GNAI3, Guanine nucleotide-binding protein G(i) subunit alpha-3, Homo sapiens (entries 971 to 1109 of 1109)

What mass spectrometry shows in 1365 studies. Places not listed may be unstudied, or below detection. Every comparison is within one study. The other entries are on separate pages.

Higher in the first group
MYLIP knockdown vs non-targeting control [lysosomes isolated by Lyso-IP from human K562 CRISPRi cells (total lysosomal extract)]: 1.7x (n=3)
PUM2 siRNA vs non-targeting siRNA [human KGN granulosa tumor cells]: 1.5x (n=3)
polyomavirus BK nephropathy vs stable graft function control [formalin-fixed paraffin-embedded kidney transplant biopsies from patients]: 3.2x (n=5, technical repeats)
severe alcohol-related hepatitis vs healthy liver [RIPA-insoluble protein fraction of human liver tissue]: 1.9x (n=11)
free fatty acids vs normal medium [3D primary human hepatocyte liver spheroids]: 2.2x (n=6)
day 15 of differentiation vs day 0, wild type [human LUHMES cells differentiated towards neurons in culture]: 3.1x (n=3)
lung adenocarcinoma vs matched adjacent normal lung [surgically resected lung tissue from lung adenocarcinoma patients]: 1.5x (n=22)
radioresistant vs parental (radiosensitive) [human MDA-MB-231 triple-negative breast cancer cells]: 1.5x (n=3)
CAF-induced MDSC vs immature dendritic cells [monocyte-derived myeloid cells from healthy human blood donors]: 1.6x (n=3)
day 10 vs day 1 of differentiation, without IGF1 [primary human myotubes differentiated in culture from skeletal muscle myoblasts in serum-free medium]: 1.8x (n=4)
3D neurosphere culture vs 2D monolayer culture [iPSC-derived neural stem cells from human donors]: 1.4x (n=5)
blood frozen at -80 °C for 21 days vs fresh, extruded vesicles [erythrocyte membrane vesicles extruded from ghosts of human donor erythrocytes]: 3.5x (n=3)
day 8 vs day 0 of neuronal induction, 3D culture [human ReNcell neural stem cells differentiated into neurons]: 1.4x (n=2)
day 18 vs day 0 of neuronal induction, 3D culture [human ReNcell neural stem cells differentiated into neurons]: 1.5x (n=2)
retinoic acid in 10% FBS for 6 days vs undifferentiated [human SH-SY5Y neuroblastoma cells]: 1.8x (n=3)
7 days after wounding vs 1 day after wounding [full-thickness skin biopsies from leg wounds of healthy older adults]: 1.3x (n=14)
periprosthetic joint infection vs non-infectious arthroplasty failure [sonicate fluid from arthroplasty components removed at revision surgery from people]: 1.9x (n=24)
chronic vs acute stimulation at day 6 [in vitro stimulated primary human T cells]: 1.6x (n=3)
hypospermatogenesis vs obstructive azoospermia with normal spermatogenesis [formalin-fixed paraffin-embedded testis biopsies from men with azoospermia]: 1.9x (n=9)
Sertoli cell only syndrome vs obstructive azoospermia with normal spermatogenesis [formalin-fixed paraffin-embedded testis biopsies from men with azoospermia]: 3.9x (n=9)
TNF plus cycloheximide (4 h) vs before treatment [culture supernatant of human THP-1 cells]: 4.8x (n=4)
TNF plus cycloheximide (24 h) vs before treatment [culture supernatant of human THP-1 cells]: 3.1x (n=4)
MVA infection (12 h) vs mock-infected (12 h) [PMA-differentiated human THP-1 macrophages]: 1.5x (n=2)
MVA infection with cytosine arabinoside (12 h) vs mock-infected (12 h) [PMA-differentiated human THP-1 macrophages]: 1.4x (n=2)
U266 EVs vs MM.1s EVs [extracellular vesicles from human U266 multiple myeloma cells vs extracellular vesicles from human MM.1s multiple myeloma cells]: 3.2x (n=3)
DON vs untreated [human U937 promonocytic cells]: 1.4x (n=3)
DON plus prostratin vs untreated [human U937 promonocytic cells]: 1.4x (n=3)
1 mM glyoxal (48 h) vs untreated [primary human umbilical vein endothelial cells (HUVEC)]: 1.6x (n=4)
TBXT-inhibiting DARPin D4 vs control DARPin E3_5, both with non-targeting sgRNA [human UM-Chor1 chordoma cells expressing Cas9]: 1.7x (n=3)
TBXT-inhibiting DARPin D4 vs control DARPin E3_5, both with IGFBP3 knockout [human UM-Chor1 chordoma cells expressing Cas9]: 1.6x (n=3)
etoposide-resistant WERI-ETOR vs parental WERI-RB1 [human WERI-RB1 retinoblastoma cells]: 1.5x (n=5)
MS chronic inactive lesion vs control white matter [laser-microdissected formalin-fixed post-mortem human brain tissue]: 2.3x (n=3)

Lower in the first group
22Rv1 prostate cancer cells vs benign RWPE-1 cells, both in MEM [human 22Rv1 prostate cancer cells vs human RWPE-1 benign prostate epithelial cells]: 1.6x (n=3)
gemcitabine (20 nM, 24 h) vs untreated [human A375 melanoma cells]: 1.6x (n=3)
EBV infection (4 days) vs uninfected [primary B cells isolated from human peripheral blood and cultured]: 1.3x (n=3)
EBV infection (7 days) vs uninfected [primary B cells isolated from human peripheral blood and cultured]: 1.6x (n=3)
EBV infection (14 days) vs uninfected [primary B cells isolated from human peripheral blood and cultured]: 1.4x (n=3)
5 µM sodium arsenite (24 h) vs untreated [human BEAS-2B bronchial epithelial cells]: 2.9x (n=9)
bone marrow (immature) reticulocytes vs circulating reticulocytes [human bone marrow reticulocytes vs human circulating reticulocytes isolated from peripheral blood]: quantified only in circulating reticulocytes (n=4)
primary colorectal carcinoma vs normal adjacent mucosa [colon tissue of patients with metastatic colorectal cancer]: 5x (n=4)
Plasmax vs DMEM culture medium [human CRL-1620 brain cancer cells]: quantified only in DMEM (n=3)
Plasmax vs EMEM culture medium [human CRL-1620 brain cancer cells]: quantified only in EMEM (n=3)
conversion into adipocyte-like cells vs non-converted fibroblasts [normal human dermal fibroblasts cultured in vitro]: 2.3x (n=6)
COX6B1 knockout vs wild type [human HEK293 cells]: 1.6x (n=3)
chronic heat stress 39 °C for 4 days vs 37 °C, Hsp90β knockout [human HEK293T cells]: 1.5x (n=3)
MARCHF6 knockout vs non-targeting control [human HEK293T cells]: 1.4x (n=3)
replicative senescent vs proliferative, both ATP-supplemented [NP-40-insoluble fraction of human IMR90 lung fibroblasts]: 1.6x (n=4)
Inflachromene (5 days) vs untreated [proliferative early-passage human IMR90 lung fibroblasts]: 1.7x (n=3)
day 5 vs day 3 of doxycycline-induced NGN3 differentiation [human NGN3-inducible iPSC-derived neurons (NGN3m line) differentiated in culture]: 1.6x (n=3)
pitavastatin (24 h) vs DMSO, in BRAF-inhibitor resistant cells [human K029A melanoma cells]: 1.5x (n=3)
hepatocellular carcinoma vs intrahepatic cholangiocarcinoma on normal liver [fresh-frozen tumour tissue from patients with liver or bile duct cancers]: 1.7x (n=6)
LNCaP prostate cancer cells vs benign RWPE-1 cells, both in MEM [human LNCaP prostate cancer cells vs human RWPE-1 benign prostate epithelial cells]: 2.5x (n=3)
formalin-fixed paraffin-embedded vs fresh frozen preservation [WHO grade I meningioma tumour tissue from patients]: 1.6x (n=8)
PMA (96 h) vs untreated [human MO3.13 oligodendroglial cell line]: 2.5x (n=3)
IGF1 supplementation vs none, day 9 of differentiation [primary human myotubes differentiated in culture from skeletal muscle myoblasts in serum-free medium]: 1.6x (n=4)
IGF1 supplementation vs none, day 10 of differentiation [primary human myotubes differentiated in culture from skeletal muscle myoblasts in serum-free medium]: 1.5x (n=4)
acinar cell carcinoma vs normal [formalin-fixed paraffin-embedded pancreas tissue from people]: 1.5x (n=9)
PC3 prostate cancer cells vs benign RWPE-1 cells, both in MEM [human PC3 prostate cancer cells vs human RWPE-1 benign prostate epithelial cells]: 2.9x (n=3)
palbociclib alone (enlarged) vs palbociclib plus Torin1 for 6 days [human RPE1 cells arrested in G1 with palbociclib]: 1.3x (n=3)
50 nM IMP1088 for 18 h vs DMSO [membrane protein fraction (Triton X-114 detergent phase) of human SHEP21N neuroblastoma cells]: 1.7x (n=3)
temozolomide for 6 days vs untreated [human U251 glioblastoma cells under continuous temozolomide treatment]: 2.4x (n=5)
temozolomide for 10 days vs untreated [human U251 glioblastoma cells under continuous temozolomide treatment]: 1.5x (n=5)
recipients 4 weeks after transplantation vs donors before transplantation [urine of people in living kidney transplantation]: 1.6x (n=23)
recipients 1 year after transplantation vs donors before transplantation [urine of people in living kidney transplantation]: 2.3x (n=4)
reconditioning with whole blood vs decellularized [tissue-engineered human veins]: 1.4x (n=15)
TA shRNA knockdown vs wild type (10 days) [human WaGa Merkel cell carcinoma cells]: 1.7x (n=3)
aging vs control [human WI-38 fibroblast cells]: 1.5x

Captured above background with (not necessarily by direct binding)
sHA1 pull-down vs biotin alone [pull-downs with NeutrAvidin beads from lysates of human bone marrow stromal cells]: quantified only in sHA1 (n=5)
biotin vs no biotin in MyrPalm-BirA* cells [streptavidin pull-downs from sucrose-gradient fractions of human cells expressing MyrPalm-BirA*]: quantified only in MyrPalm plus biotin (n=3)
MyrPalm-BirA* with biotin vs non-targeted BirA* [streptavidin pull-downs from sucrose-gradient fractions of human cells expressing MyrPalm-BirA* vs streptavidin pull-downs from sucrose-gradient fractions of human cells expressing BirA*]: quantified only in MyrPalm plus biotin (n=2)
COA7-Flag pull-down vs wild-type control, Triton X-100 [anti-FLAG pull-downs from human cultured cells]: quantified only in COA7-Flag TX (n=3)
x-alk-IAA probe with UV vs DMSO vehicle [neutravidin pull-downs of clicked probe-labeled proteins from human epithelial cancer cells]: 2.2x (n=4)
BirA-ADAR1 p110 vs BirA-GFP, untreated [BioID proximity-labeling pull-downs from human Flp-In T-REx 293 cells]: quantified only in p110 untreated (n=3)
BirA-ADAR1 p110 vs BirA-GFP, both interferon alpha 2a treated [BioID proximity-labeling pull-downs from human Flp-In T-REx 293 cells]: quantified only in p110 IFN (n=3)
CD47 pull-down vs control vector [anti-HA pull-downs from human glioblastoma cells]: 3.8x (n=3)
IQGAP3 promoter region 1 DNA pull-down vs control pull-down [biotinylated DNA pull-downs from nuclear extracts of human glioblastoma stem cells]: 7.2x (n=2)
IQGAP3 promoter region 2 DNA pull-down vs control pull-down [biotinylated DNA pull-downs from nuclear extracts of human glioblastoma stem cells]: 6.7x (n=2)
wild-type Sec61b pull-down vs control pull-down [Sec61b pull-downs from human HEK293 cells]: quantified only in Sec61b WT (n=2)
wild-type Sec61b pull-down with ER stress-inducing drug vs control pull-down [Sec61b pull-downs from human HEK293 cells]: quantified only in Sec61b WT + drug (n=2)
APEX2-CFTR WT pull-down vs non-transfected cells [streptavidin pull-downs of biotinylated proteins from human HEK293 cells]: 7x (n=3)
APEX-ABCC4 vs knockout cells without APEX construct, DMSO-treated [streptavidin pull-downs of APEX-ABCC4 proximity labeling in ABCC4-knockout HEK293 cells]: quantified only in ABCC4 DMSO (n=2)
FLAG-TOM20 pull-down vs control pull-down [anti-FLAG pull-downs of mitochondria from human HEK293 Flp-In T-REx cells]: 2.2x (n=4)
MAGOH-Δ37 pull-down vs anti-FLAG control [anti-FLAG pull-downs from human HEK-293 cells]: 2.2x (n=3)
CPOX-HA pull-down vs mock [anti-HA pull-downs from human HEK293 cells]: 2x (n=4)
alk-16 labelling vs DMSO, both hydroxylamine eluted [click chemistry streptavidin pull-downs (hydroxylamine eluted) from human HEK293T cells]: quantified only in alk-16 (n=3)
FLAG-TMEM106B K3A/K14A pull-down vs negative control [anti-FLAG pull-downs from human HEK293T cells transiently transfected with 3xFLAG-TMEM106B]: 2.1x (n=3)
FLAG-TMEM106B C61S/C64S pull-down vs negative control [anti-FLAG pull-downs from human HEK293T cells transiently transfected with 3xFLAG-TMEM106B]: 2.1x (n=3)
AKAP2 pull-down vs empty vector pull-down [Strep-Tactin pull-downs from human HEK293T cells]: 3.1x (n=3)
MCP-BEL1-VP16x2 pull-down vs unfused MCP pull-down [anti-FLAG pull-downs from human HEK293T cells expressing dCas9 and a CXCR4-targeting gRNA]: quantified only in BEL1-VP16x2 (n=4)
MCP-VP16x2-BEL1 pull-down vs unfused MCP pull-down [anti-FLAG pull-downs from human HEK293T cells expressing dCas9 and a CXCR4-targeting gRNA]: quantified only in VP16x2-BEL1 (n=4)
MCP-VIRF2-ICP4-11-MLLx3 pull-down vs unfused MCP pull-down [anti-FLAG pull-downs from human HEK293T cells expressing dCas9 and a CXCR4-targeting gRNA]: quantified only in VIRF2-ICP4-MLLx3 (n=4)
PRICKLE2 miniTurboID vs miniTurboID alone [streptavidin pull-downs of biotinylated proteins from human HEK293 T-REx cells expressing miniTurboID-V5]: 3x (n=5)
PRICKLE3 miniTurboID vs miniTurboID alone [streptavidin pull-downs of biotinylated proteins from human HEK293 T-REx cells expressing miniTurboID-V5]: 3.7x (n=5)
anti-AAK1 IP from wild-type vs AAK1 knockout cells [anti-AAK1 immunoprecipitates from human hTERT RPE1 cells]: 4.9x (n=4)
GFP-TSPN6 pull-down vs GFP alone [anti-GFP pull-downs from human MCF-7 cells overexpressing GFP-tagged proteins vs anti-GFP pull-downs from human MCF-7 cells overexpressing GFP]: 3.6x (n=4)
STAT2-TurboID vs TurboID-GFP, both with IFN-α2 for 20 min [streptavidin pull-downs of biotinylated proteins from human MRC-5/hTERT lung fibroblasts expressing TurboID fusions]: 3.4x (n=3)
MSLN immunoprecipitation in wild-type vs MSLN knockout cells [anti-mesothelin immunoprecipitates from human NOMO-1 acute myeloid leukemia cells]: 12x (n=5)
TurboID-TRIM52 pull-down vs TurboID-EGFP pull-down, both with epoxomicin [streptavidin pull-downs of biotinylated proteins from human RKO cells expressing TurboID-TRIM52 vs streptavidin pull-downs of biotinylated proteins from human RKO cells expressing TurboID-EGFP]: quantified only in TRIM52 epoxomicin (n=3)
HA-FLAG-CCNF pull-down vs HA-FLAG-TBC1D7 pull-down [anti-HA pull-downs from human SH-SY5Y cells stably expressing HA-FLAG-tagged proteins]: 3.1x (n=3)
probe PP-2 vs parent compound without probe [biotin-neutravidin enrichments of photo-crosslinked, clicked proteins from human SJSA-1 osteosarcoma cells]: quantified only in probe (n=4)
anti-phospho-STAT3 (Y705) pull-down vs IgG control pull-down, scrambled siRNA [pull-downs from human primary CD4+ T cells differentiated in culture into Th17 cells]: quantified only in Scrambled pSTAT3 (n=4)
TurboID-RPA2 with blue light vs TurboID-mCherry-Cry2 with blue light [streptavidin pull-downs of biotinylated proteins from human U-2 OS cells expressing TurboID-RPA2-mCherry-Cry2 vs streptavidin pull-downs of biotinylated proteins from human U-2 OS cells expressing TurboID-mCherry-Cry2]: 2x (n=6, technical repeats)
Cav-1 pull-down vs IgG isotype control pull-down [anti-Cav-1 pull-downs from human XG-21 myeloma cells vs anti-IgG isotype control pull-downs from human XG-21 myeloma cells]: quantified only in Cav-1 IP (n=5)

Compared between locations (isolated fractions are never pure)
density fraction 7 (mitochondria-enriched EVs) vs fraction 4 (endo-lysosomal-enriched EVs) [extracellular vesicles isolated by density gradient from postmortem brain tissue of individuals with Alzheimer's disease]: 1.6x lower (n=8)
P1 subpopulation vs unfractionated bulk sEVs [Homo sapiens cardiac progenitor cells extracellular vesicles]: 3.1x higher (n=4)
P1 vs P2 subpopulation [small extracellular vesicles from human cardiac progenitor cell cultures, SEC-separated]: 2.4x higher (n=4)
membrane/organelle fraction vs cytosol, resting cells [Homo sapiens CD4+ T cells]: 2.1x higher (n=3)
isolated cerebral vessels vs bulk cortical tissue [cortical brain tissue of healthy adult humans]: 8.9x higher (n=4)
nucleus vs cytoplasm in mock-infected cells [Homo sapiens cultured cells]: 29x higher (n=4)
cultured fibroblasts vs cultured keratinocytes [Homo sapiens]: 2.7x lower (n=5)
exomeres vs extracellular vesicle pellet, 2D culture [conditioned medium of human DiFi colorectal cancer cells]: quantified only in EV pellet 2D (n=3)
supermeres vs extracellular vesicle pellet, 2D culture [conditioned medium of human DiFi colorectal cancer cells]: quantified only in EV pellet 2D (n=3)
non-vesicular fraction vs small EVs [conditioned medium of human DiFi colorectal cancer cells grown in a 3D hollow-fiber bioreactor]: quantified only in Small EVs (n=4)
nuclear vs cytoplasmic fraction, mock-infected [Homo sapiens foreskin fibroblasts]: 15x higher (n=3)
plasma membrane vs crude membrane in HBMEC/ciB cells [Homo sapiens HBMEC/ciB cells]: 1.8x higher (n=3)
plasma membrane vs crude membrane in hCMEC/D3 cells [Homo sapiens hCMEC/D3 cells]: 1.8x higher (n=3)
nuclear fraction vs cytoplasmic fraction [Homo sapiens HEK293F cells]: 2.8x higher (n=4)
hepatic stellate cells vs hepatocytes [Homo sapiens]: 3.6x higher (n=3)
HLE cells vs PH5CH hepatocytes [Homo sapiens]: 1.8x higher (n=3)
HUVECs vs iPSCs [Homo sapiens]: 2.2x lower (n=3)
30,000 g pellet vs 10,000 g pellet [extracellular vesicles from conditioned medium of human Jurkat cells]: 2.2x higher (n=3)
100,000 g pellet vs 10,000 g pellet [extracellular vesicles from conditioned medium of human Jurkat cells]: 3x higher (n=3)
low-density vs normal-density neutrophils, both from G-CSF-treated donors [Homo sapiens]: 2.3x lower (n=6)
low-density vs normal-density neutrophils, both after surgery [Homo sapiens]: 3.6x lower (n=4)
MCF-7 vs HEK293 cells [Homo sapiens]: 1.6x higher (n=3)
MDA-MB-231 exosomes vs MCF7 exosomes [Homo sapiens extracellular vesicles]: 5.8x lower (n=4)
MDA-MB-453 exosomes vs MCF7 exosomes [Homo sapiens extracellular vesicles]: 2x lower (n=4)
nucleus vs cytosol [human neural stem cells]: 1.5x higher (n=4)
islets vs exocrine tissue, non-pregnant [Homo sapiens]: 1.8x lower (n=6)
SCC-25 cells vs HSC-6 cells [Homo sapiens]: 2.9x higher (n=3)
small extracellular vesicles vs cell lysate [human SW480 colorectal cancer cells]: 26x higher (n=3)
large extracellular vesicles vs cell lysate [human SW480 colorectal cancer cells]: 20x higher (n=3)
small membrane-bound remnants vs cell lysate [human SW480 colorectal cancer cells]: 7.1x higher (n=3)
small extracellular vesicles vs cell lysate [human SW620 colorectal cancer cells]: 27x higher (n=3)
large extracellular vesicles vs cell lysate [human SW620 colorectal cancer cells]: 27x higher (n=3)
small membrane-bound remnants vs cell lysate [human SW620 colorectal cancer cells]: 9.2x higher (n=3)
extracellular vesicles vs whole cell lysate [Homo sapiens trophectoderm stem cells]: 12x higher (n=6)
white matter vs cortex in control brain [laser-microdissected formalin-fixed post-mortem human brain tissue]: 1.9x higher (n=3)

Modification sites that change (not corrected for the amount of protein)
Y61 tyrosine phosphorylation (P08754): CSK inhibitor (15 min) vs DMSO [human TMD8 B-cell lymphoma cells]: 2.5x higher (n=3)